**MEAK7, ADF-H domain-containing protein in Equus caballus**

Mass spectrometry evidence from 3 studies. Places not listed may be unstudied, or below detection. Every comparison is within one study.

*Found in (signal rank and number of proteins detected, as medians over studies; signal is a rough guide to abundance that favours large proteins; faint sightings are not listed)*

  endometrium; #100 of 2000 (1 study)
  myofibroblasts; #480 of 3200 (1 study)
  dental pulp; #580 of 880 (1 study)